Danio rerio Secernin-3 (scrn3) [Q803W1]

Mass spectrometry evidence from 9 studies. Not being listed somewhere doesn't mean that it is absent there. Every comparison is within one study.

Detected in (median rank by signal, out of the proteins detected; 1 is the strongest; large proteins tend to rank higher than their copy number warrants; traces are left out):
* sperm; rank 990 of 4700 (1 study)
* brain; rank 480 of 800 (1 study)
* atrium; rank 1600 of 5300 (1 study)
* liver; rank 1600 of 5200 (1 study)
* ventricle; rank 1600 of 5000 (1 study)
* larval trunk; rank 1800 of 5700 (1 study)
* embryo; rank 1500 of 3800 (1 study)
* eye; rank 1400 of 2700 (1 study)
* larva; rank 3100 of 6000 (1 study)

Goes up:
* zebrafish PAC2 embryonic cell line cultured cells | day 14 (stationary phase) vs day 8 (exponential phase) | 2.3× (n=4)
* zebrafish PAC2 embryonic cell line cultured cells | day 18 (early stationary phase) vs day 7 (mid-exponential phase) | 1.6× (n=3)